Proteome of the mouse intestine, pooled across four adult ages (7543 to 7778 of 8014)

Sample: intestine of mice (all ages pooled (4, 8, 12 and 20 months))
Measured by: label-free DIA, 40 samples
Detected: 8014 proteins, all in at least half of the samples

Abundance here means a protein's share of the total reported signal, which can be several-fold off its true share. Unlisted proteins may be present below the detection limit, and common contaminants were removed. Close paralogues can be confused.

7543. Jun (Transcription factor Jun)	1 ppm, detected in 29 of 40
7544. Q922M7 (Ashwin)	1 ppm, detected in 35 of 40
7545. Slc38a2 (Sodium-coupled neutral amino acid symporter 2)	1 ppm, detected in 28 of 40
7546. Vipr1 (Vasoactive intestinal polypeptide receptor 1)	1 ppm, detected in 28 of 40
7547. Lratd1 (Protein LRATD1)	1 ppm, detected in 35 of 40
7548. Tfdp1 (Transcription factor Dp-1)	1 ppm
7549. Ddx52 (Probable ATP-dependent RNA helicase DDX52)	1 ppm, detected in 35 of 40
7550. Ralbp1 (RalA-binding protein 1)	1 ppm, detected in 30 of 40
7551. Ep400 (E1A-binding protein p400)	1 ppm, detected in 35 of 40
7552. Traf3ip3 (TRAF3-interacting JNK-activating modulator)	1 ppm, detected in 39 of 40
7553. Thsd4 (Thrombospondin type-1 domain-containing protein 4)	1 ppm
7554. Smg7 (Nonsense-mediated mRNA decay factor SMG7)	1 ppm, detected in 36 of 40
7555. Sphk1 (Sphingosine kinase 1)	1 ppm, detected in 25 of 40
7556. Nme4 (Nucleoside diphosphate kinase, mitochondrial)	1 ppm, detected in 36 of 40
7557. Plcl1 (Inactive phospholipase C-like protein 1)	1 ppm, detected in 35 of 40
7558. Agtpbp1 (Cytosolic carboxypeptidase 1)	1 ppm, detected in 24 of 40
7559. Atad2 (ATPase family AAA domain-containing protein 2)	1 ppm, detected in 32 of 40
7560. Kcnk5 (Potassium channel TASK2)	1 ppm
7561. Atg14 (Beclin 1-associated autophagy-related key regulator)	1 ppm
7562. Lrsam1 (E3 ubiquitin-protein ligase LRSAM1)	1 ppm
7563. Nr2f2 (COUP transcription factor 2)	1 ppm, detected in 35 of 40
7564. Pxmp4 (Peroxisomal membrane protein 4)	1 ppm, detected in 34 of 40
7565. Irak3 (Interleukin-1 receptor-associated kinase 3)	1 ppm, detected in 21 of 40
7566. Psd3 (PH and SEC7 domain-containing protein 3)	1 ppm, detected in 24 of 40
7567. Shb (SH2 domain-containing adapter protein B)	1 ppm, detected in 32 of 40
7568. Dgkh (Diacylglycerol kinase eta)	1 ppm, detected in 28 of 40
7569. Abl1 (Tyrosine-protein kinase ABL1)	1 ppm
7570. Camp (Cathelicidin antimicrobial peptide)	1 ppm, detected in 37 of 40
7571. Nfatc2 (Nuclear factor of activated T-cells, cytoplasmic 2)	1 ppm, detected in 29 of 40
7572. Ltbr (Tumor necrosis factor receptor superfamily member 3)	1 ppm, detected in 34 of 40
7573. Sp3 (Transcription factor Sp3)	1 ppm, detected in 37 of 40
7574. Secisbp2 (Selenocysteine insertion sequence-binding protein 2)	1 ppm, detected in 37 of 40
7575. Orc1 (Origin recognition complex subunit 1)	1 ppm, detected in 39 of 40
7576. Baz2b (Bromodomain adjacent to zinc finger domain protein 2B)	1 ppm, detected in 30 of 40
7577. Camsap2 (Calmodulin-regulated spectrin-associated protein 2)	1 ppm, detected in 39 of 40
7578. Adgrf5 (Adhesion G protein-coupled receptor F5)	1 ppm
7579. Lrmda (Leucine-rich melanocyte differentiation-associated protein)	1 ppm
7580. Fbxl18 (F-box and leucine-rich repeat protein 18)	1 ppm, detected in 35 of 40
7581. Kif3a (Kinesin-like protein KIF3A)	1 ppm
7582. Fam149b1 (Primary cilium assembly protein FAM149B1)	1 ppm, detected in 25 of 40
7583. Jam2 (Junctional adhesion molecule B)	1 ppm, detected in 29 of 40
7584. Rrp36 (Ribosomal RNA processing protein 36 homolog)	1 ppm, detected in 35 of 40
7585. Nfasc (Neurofascin)	1 ppm
7586. Itga11 (Integrin alpha-11)	1 ppm, detected in 37 of 40
7587. Th (Tyrosine 3-monooxygenase)	0.99 ppm, detected in 36 of 40
7588. Tmsb10 (Thymosin beta-10)	0.99 ppm, detected in 30 of 40
7589. Opcml (Opioid-binding protein/cell adhesion molecule-like)	0.99 ppm, detected in 39 of 40
7590. Arhgef25 (Rho guanine nucleotide exchange factor 25)	0.99 ppm, detected in 37 of 40
7591. Sptb (Spectrin beta chain, erythrocytic)	0.98 ppm, detected in 30 of 40
7592. Dis3l (DIS3-like exonuclease 1)	0.98 ppm, detected in 38 of 40
7593. Hhip (Hedgehog-interacting protein)	0.98 ppm, detected in 31 of 40
7594. Ramp2 (Receptor activity-modifying protein 2)	0.97 ppm, detected in 39 of 40
7595. Hdac8 (Histone deacetylase 8)	0.97 ppm, detected in 35 of 40
7596. Dhx40 (Probable ATP-dependent RNA helicase DHX40)	0.97 ppm
7597. Nhej1 (Non-homologous end-joining factor 1)	0.97 ppm, detected in 39 of 40
7598. Brap (BRCA1-associated protein)	0.97 ppm, detected in 37 of 40
7599. Ddx49 (Probable ATP-dependent RNA helicase DDX49)	0.96 ppm, detected in 32 of 40
7600. Tmco3 (Transmembrane and coiled-coil domain-containing protein 3)	0.95 ppm
7601. Vsig1 (V-set and immunoglobulin domain-containing protein 1)	0.95 ppm, detected in 27 of 40
7602. Hspbap1 (HSPB1-associated protein 1)	0.95 ppm, detected in 38 of 40
7603. Pik3r2 (Phosphatidylinositol 3-kinase regulatory subunit beta)	0.95 ppm, detected in 34 of 40
7604. Slit3 (Slit homolog 3 protein)	0.95 ppm, detected in 36 of 40
7605. Phf21a (PHD finger protein 21A)	0.95 ppm, detected in 36 of 40
7606. Pla2r1 (Secretory phospholipase A2 receptor)	0.95 ppm, detected in 38 of 40
7607. Prkar1b (cAMP-dependent protein kinase type I-beta regulatory subunit)	0.95 ppm
7608. Cdk19/Cdk8 (Cyclin-dependent kinase 19)	0.95 ppm, detected in 28 of 40
7609. Rhbdf1 (Inactive rhomboid protein 1)	0.94 ppm, detected in 32 of 40
7610. Zmym3 (Zinc finger MYM-type protein 3)	0.93 ppm
7611. Ston2 (Stonin-2)	0.93 ppm, detected in 36 of 40
7612. Cd3e (T-cell surface glycoprotein CD3 epsilon chain)	0.93 ppm, detected in 39 of 40
7613. C8b (Complement component C8 beta chain)	0.93 ppm, detected in 27 of 40
7614. Cox4i2 (Cytochrome c oxidase subunit 4 isoform 2, mitochondrial)	0.93 ppm, detected in 36 of 40
7615. Cblc (E3 ubiquitin-protein ligase CBL-C)	0.92 ppm, detected in 27 of 40
7616. Kct2 (Keratinocyte-associated transmembrane protein 2)	0.92 ppm, detected in 20 of 40
7617. Ighv1-80 (Immunoglobulin heavy variable 1-80)	0.92 ppm, detected in 34 of 40
7618. Chrm2 (Muscarinic acetylcholine receptor M2)	0.92 ppm, detected in 38 of 40
7619. Hfe (Hereditary hemochromatosis protein homolog)	0.91 ppm, detected in 37 of 40
7620. Mlh1 (DNA mismatch repair protein Mlh1)	0.91 ppm, detected in 27 of 40
7621. Ighv8-12 (Immunoglobulin heavy variable V8-12)	0.91 ppm, detected in 38 of 40
7622. Me3 (NADP-dependent malic enzyme, mitochondrial)	0.91 ppm, detected in 33 of 40
7623. Snx25 (Sorting nexin-25)	0.91 ppm
7624. Rfx5 (DNA-binding protein Rfx5)	0.91 ppm, detected in 39 of 40
7625. Cfp (Properdin)	0.9 ppm, detected in 33 of 40
7626. Sirt3 (NAD-dependent protein deacetylase sirtuin-3)	0.9 ppm
7627. Igfbp5 (Insulin-like growth factor-binding protein 5)	0.9 ppm, detected in 29 of 40
7628. Clock (Circadian locomoter output cycles protein kaput)	0.9 ppm, detected in 31 of 40
7629. Iqsec1 (IQ motif and SEC7 domain-containing protein 1)	0.9 ppm, detected in 29 of 40
7630. Fbh1 (F-box DNA helicase 1)	0.9 ppm, detected in 37 of 40
7631. Fam104a (Family with sequence similarity 104, member A)	0.9 ppm, detected in 31 of 40
7632. Zfp217 (Zinc finger protein 217)	0.9 ppm, detected in 36 of 40
7633. Podn (Podocan)	0.89 ppm, detected in 22 of 40
7634. Rilp (Rab-interacting lysosomal protein)	0.89 ppm, detected in 34 of 40
7635. Orm2 (Alpha-1-acid glycoprotein 2)	0.89 ppm, detected in 22 of 40
7636. Ryr2 (Ryanodine receptor 2)	0.89 ppm, detected in 39 of 40
7637. Arhgap4 (Rho GTPase-activating protein 4)	0.89 ppm, detected in 38 of 40
7638. Cir1 (Corepressor interacting with RBPJ 1)	0.88 ppm, detected in 39 of 40
7639. Piezo1 (Piezo-type mechanosensitive ion channel component 1)	0.88 ppm, detected in 36 of 40
7640. Osmr (Oncostatin-M-specific receptor subunit beta)	0.88 ppm, detected in 37 of 40
7641. Samd4a (Protein Smaug homolog 1)	0.87 ppm, detected in 28 of 40
7642. Cst6 (Cystatin E/M)	0.87 ppm, detected in 37 of 40
7643. Pfkfb3 (6-phosphofructo-2-kinase/fructose-2,6-biphosphatase 3)	0.87 ppm, detected in 24 of 40
7644. Dgke (Diacylglycerol kinase epsilon)	0.87 ppm, detected in 30 of 40
7645. Fam13a (Protein FAM13A)	0.87 ppm, detected in 22 of 40
7646. Pabir1 (P2R1A-PPP2R2A-interacting phosphatase regulator 1)	0.87 ppm, detected in 37 of 40
7647. Mid2 (Probable E3 ubiquitin-protein ligase MID2)	0.87 ppm, detected in 33 of 40
7648. Cep41 (Centrosomal protein of 41 kDa)	0.87 ppm, detected in 31 of 40
7649. Mturn (Maturin)	0.86 ppm, detected in 36 of 40
7650. Actr8 (Actin-related protein 8)	0.86 ppm, detected in 29 of 40
7651. Lnx1 (E3 ubiquitin-protein ligase LNX)	0.86 ppm, detected in 33 of 40
7652. Mpdz (Multiple PDZ domain protein)	0.86 ppm, detected in 39 of 40
7653. Apol9b (Apolipoprotein L 9b)	0.85 ppm, detected in 20 of 40
7654. Zkscan2 (Zinc finger with KRAB and SCAN domains 2)	0.85 ppm, detected in 34 of 40
7655. Osbp2 (Oxysterol-binding protein 2)	0.85 ppm, detected in 35 of 40
7656. Noxo1 (NADPH oxidase organizer 1)	0.85 ppm, detected in 34 of 40
7657. Brwd1 (Bromodomain and WD repeat-containing protein 1)	0.85 ppm, detected in 38 of 40
7658. Vill (Villin-like protein)	0.84 ppm, detected in 29 of 40
7659. Zfp36 (mRNA decay activator protein ZFP36)	0.84 ppm
7660. Anln (Anillin)	0.84 ppm, detected in 22 of 40
7661. Tspan4 (Tetraspanin-4)	0.84 ppm, detected in 33 of 40
7662. Tasor (Protein TASOR)	0.83 ppm, detected in 29 of 40
7663. R3hdm2 (R3H domain-containing protein 2)	0.83 ppm, detected in 29 of 40
7664. Incenp (Inner centromere protein)	0.83 ppm, detected in 34 of 40
7665. Vcpkmt (Protein N-lysine methyltransferase METTL21D)	0.83 ppm, detected in 36 of 40
7666. Fam117b (Protein FAM117B)	0.83 ppm, detected in 33 of 40
7667. Ssc5d (Soluble scavenger receptor cysteine-rich domain-containing protein SSC5D)	0.83 ppm, detected in 32 of 40
7668. Shank3 (SH3 and multiple ankyrin repeat domains protein 3)	0.83 ppm
7669. Cdc42bpa (Serine/threonine-protein kinase MRCK alpha)	0.82 ppm, detected in 35 of 40
7670. Xxylt1 (Xyloside xylosyltransferase 1)	0.82 ppm, detected in 36 of 40
7671. Leng9 (Leukocyte receptor cluster member 9)	0.82 ppm, detected in 39 of 40
7672. Wdtc1 (WD and tetratricopeptide repeats protein 1)	0.82 ppm, detected in 39 of 40
7673. Slc7a6 (Y+L amino acid transporter 2)	0.82 ppm, detected in 27 of 40
7674. Cndp1 (Beta-Ala-His dipeptidase)	0.82 ppm
7675. Nfix (Nuclear factor 1)	0.81 ppm, detected in 26 of 40
7676. Crybg3 (Beta/gamma crystallin domain-containing protein 3)	0.81 ppm, detected in 38 of 40
7677. Acd (Adrenocortical dysplasia protein)	0.81 ppm, detected in 38 of 40
7678. Crym (Ketimine reductase mu-crystallin)	0.8 ppm, detected in 22 of 40
7679. Abcb4 (Phosphatidylcholine translocator ABCB4)	0.8 ppm, detected in 21 of 40
7680. Knop1 (Lysine-rich nucleolar protein 1)	0.8 ppm, detected in 29 of 40
7681. Slc6a9 (Sodium- and chloride-dependent glycine transporter 1)	0.8 ppm, detected in 36 of 40
7682. Hps3 (BLOC-2 complex member HPS3)	0.79 ppm
7683. Coro2b (Coronin-2B)	0.79 ppm, detected in 26 of 40
7684. Mrs2 (Magnesium transporter MRS2 homolog, mitochondrial)	0.79 ppm, detected in 37 of 40
7685. Cenpc (Centromere protein C)	0.78 ppm, detected in 27 of 40
7686. Crtc1 (CREB-regulated transcription coactivator 1)	0.78 ppm, detected in 26 of 40
7687. Rapgef2 (Rap guanine nucleotide exchange factor 2)	0.78 ppm
7688. Traf4 (TNF receptor-associated factor 4)	0.78 ppm, detected in 38 of 40
7689. Lpin1 (Phosphatidate phosphatase LPIN1)	0.78 ppm, detected in 20 of 40
7690. Ngdn (Neuroguidin)	0.78 ppm, detected in 32 of 40
7691. 2410002F23Rik (RIKEN cDNA 2410002F23 gene)	0.78 ppm
7692. Rbl2 (Retinoblastoma-like protein 2)	0.78 ppm, detected in 28 of 40
7693. Gtpbp6 (Putative GTP-binding protein 6)	0.77 ppm, detected in 24 of 40
7694. Smpx (Small muscular protein)	0.77 ppm, detected in 39 of 40
7695. Arhgef40 (Rho guanine nucleotide exchange factor 40)	0.77 ppm, detected in 37 of 40
7696. Vezt (Vezatin)	0.77 ppm, detected in 33 of 40
7697. Fam32a (Protein FAM32A)	0.77 ppm, detected in 39 of 40
7698. Lmbrd2 (G-protein coupled receptor-associated protein LMBRD2)	0.77 ppm, detected in 37 of 40
7699. P01647 (Ig kappa chain V-V region HP 124E1)	0.77 ppm, detected in 26 of 40
7700. R3hcc1 (R3H and coiled-coil domain-containing protein 1)	0.77 ppm, detected in 28 of 40
7701. Ndst1 (Bifunctional heparan sulfate N-deacetylase/N-sulfotransferase 1)	0.77 ppm
7702. Atg12 (Ubiquitin-like protein ATG12)	0.76 ppm, detected in 39 of 40
7703. Casq2 (Calsequestrin-2)	0.76 ppm, detected in 35 of 40
7704. Gpr108 (Protein GPR108)	0.76 ppm, detected in 32 of 40
7705. D630039A03Rik (RIKEN cDNA D630039A03 gene)	0.76 ppm, detected in 34 of 40
7706. Kmt2b (Histone-lysine N-methyltransferase 2B)	0.76 ppm, detected in 39 of 40
7707. Ighv1-54 (Immunoglobulin heavy variable V1-54)	0.76 ppm, detected in 27 of 40
7708. Jag1 (Protein jagged-1)	0.75 ppm
7709. Kat6a (Histone acetyltransferase KAT6A)	0.75 ppm, detected in 22 of 40
7710. Sys1 (Protein SYS1 homolog)	0.75 ppm, detected in 39 of 40
7711. Wdr73 (Integrator complex assembly factor WDR73)	0.75 ppm, detected in 32 of 40
7712. Poll (DNA polymerase lambda)	0.74 ppm, detected in 36 of 40
7713. Zwilch (Protein zwilch homolog)	0.74 ppm, detected in 26 of 40
7714. Cwf19l2 (CWF19-like protein 2)	0.74 ppm, detected in 39 of 40
7715. Pdcd7 (Programmed cell death protein 7)	0.74 ppm, detected in 36 of 40
7716. Hvcn1 (Voltage-gated hydrogen channel 1)	0.74 ppm, detected in 33 of 40
7717. Ighv7-4 (Immunoglobulin heavy variable 7-4)	0.74 ppm, detected in 25 of 40
7718. Gmeb1 (Glucocorticoid modulatory element-binding protein 1)	0.74 ppm, detected in 20 of 40
7719. Ttc32 (Tetratricopeptide repeat protein 32)	0.73 ppm, detected in 29 of 40
7720. Rai1 (Retinoic acid-induced protein 1)	0.73 ppm, detected in 37 of 40
7721. Zbtb20 (Zinc finger and BTB domain-containing protein 20)	0.73 ppm
7722. Gpc6 (Glypican-6)	0.73 ppm, detected in 27 of 40
7723. Laptm4b (Lysosomal-associated transmembrane protein 4B)	0.73 ppm, detected in 36 of 40
7724. Gimap8 (GTPase IMAP family member 8)	0.73 ppm, detected in 30 of 40
7725. Kctd14 (Potassium channel tetramerisation domain-containing 14)	0.73 ppm, detected in 32 of 40
7726. Nudt13 (NAD(P)H pyrophosphatase NUDT13, mitochondrial)	0.72 ppm
7727. Nsd3 (Histone-lysine N-methyltransferase NSD3)	0.72 ppm, detected in 25 of 40
7728. Tent4b (Terminal nucleotidyltransferase 4B)	0.72 ppm, detected in 28 of 40
7729. Kif22 (Kinesin-like protein KIF22)	0.72 ppm
7730. Afap1l2 (Actin filament-associated protein 1-like 2)	0.72 ppm, detected in 35 of 40
7731. Heg1 (Protein HEG homolog 1)	0.72 ppm, detected in 30 of 40
7732. Cep250 (Centrosome-associated protein CEP250)	0.72 ppm, detected in 37 of 40
7733. Noct (Nocturnin)	0.72 ppm, detected in 36 of 40
7734. Wrn (Bifunctional 3'-5' exonuclease/ATP-dependent helicase WRN)	0.72 ppm, detected in 36 of 40
7735. Ankrd52 (Serine/threonine-protein phosphatase 6 regulatory ankyrin repeat subunit C)	0.71 ppm, detected in 31 of 40
7736. Lyrm9 (LYR motif-containing protein 9)	0.71 ppm, detected in 39 of 40
7737. Dph6 (Diphthine--ammonia ligase)	0.71 ppm, detected in 31 of 40
7738. Ofd1 (Centriole and centriolar satellite protein OFD1)	0.71 ppm, detected in 28 of 40
7739. 2310022A10Rik (RIKEN cDNA 2310022A10 gene)	0.71 ppm, detected in 31 of 40
7740. Pde1a (Dual specificity calcium/calmodulin-dependent 3',5'-cyclic nucleotide phosphodiesterase 1A)	0.71 ppm, detected in 32 of 40
7741. Dapp1 (Dual adapter for phosphotyrosine and 3-phosphotyrosine and 3-phosphoinositide)	0.7 ppm, detected in 31 of 40
7742. Sync (Syncoilin)	0.7 ppm, detected in 28 of 40
7743. Cpn1 (Carboxypeptidase N catalytic chain)	0.7 ppm, detected in 34 of 40
7744. Tbc1d20 (TBC1 domain family member 20)	0.7 ppm, detected in 33 of 40
7745. Acbd4 (Acyl-Coenzyme A-binding domain-containing 4)	0.7 ppm, detected in 28 of 40
7746. Maged1 (Melanoma-associated antigen D1)	0.7 ppm, detected in 34 of 40
7747. Sh3pxd2a (SH3 and PX domain-containing protein 2A)	0.7 ppm, detected in 22 of 40
7748. Hira (Protein HIRA)	0.7 ppm, detected in 35 of 40
7749. Prkce (Protein kinase C epsilon type)	0.7 ppm, detected in 34 of 40
7750. Nr1d1 (Nuclear receptor subfamily 1 group D member 1)	0.69 ppm, detected in 36 of 40
7751. Fbxo28 (F-box only protein 28)	0.69 ppm, detected in 36 of 40
7752. Gfra2 (GDNF family receptor alpha-2)	0.69 ppm, detected in 39 of 40
7753. Ric1 (Guanine nucleotide exchange factor subunit RIC1)	0.69 ppm
7754. Pclaf (PCNA-associated factor)	0.69 ppm, detected in 39 of 40
7755. Smyd2 (N-lysine methyltransferase SMYD2)	0.68 ppm, detected in 31 of 40
7756. Ddx59 (Probable ATP-dependent RNA helicase DDX59)	0.68 ppm, detected in 30 of 40
7757. Cldn23 (Claudin-23)	0.68 ppm, detected in 37 of 40
7758. Fggy (FGGY carbohydrate kinase domain-containing protein)	0.68 ppm, detected in 37 of 40
7759. Sp2 (Transcription factor Sp2)	0.68 ppm, detected in 25 of 40
7760. Nkap (NF-kappa-B-activating protein)	0.67 ppm, detected in 35 of 40
7761. Sult4a1 (Sulfotransferase 4A1)	0.67 ppm
7762. Grb14 (Growth factor receptor-bound protein 14)	0.67 ppm, detected in 27 of 40
7763. Rasef (Ras and EF-hand domain-containing protein homolog)	0.67 ppm, detected in 37 of 40
7764. Dchs1 (Protocadherin-16)	0.67 ppm, detected in 34 of 40
7765. Arid5b (AT-rich interactive domain-containing protein 5B)	0.67 ppm, detected in 30 of 40
7766. Mob3a (MOB kinase activator 3A)	0.67 ppm, detected in 27 of 40
7767. Tcf20 (Transcription factor 20)	0.67 ppm, detected in 27 of 40
7768. Acsm5 (Acyl-coenzyme A synthetase ACSM5, mitochondrial)	0.67 ppm, detected in 35 of 40
7769. Cdc42se2 (CDC42 small effector protein 2)	0.67 ppm, detected in 30 of 40
7770. Etv3 (ETS translocation variant 3)	0.66 ppm, detected in 26 of 40
7771. Gch1 (GTP cyclohydrolase 1)	0.66 ppm, detected in 27 of 40
7772. Supt3 (SPT3, SAGA and STAGA complex component)	0.66 ppm, detected in 36 of 40
7773. Slc15a4 (Solute carrier family 15 member 4)	0.66 ppm, detected in 23 of 40
7774. Aqp7 (Aquaporin-7)	0.65 ppm, detected in 36 of 40
7775. Rassf4 (Ras association domain-containing protein 4)	0.65 ppm, detected in 28 of 40
7776. Dtnb (Dystrobrevin beta)	0.65 ppm, detected in 24 of 40
7777. Capn15 (Calpain-15)	0.65 ppm, detected in 35 of 40
7778. Chaf1a (Chromatin assembly factor 1 subunit A)	0.65 ppm, detected in 37 of 40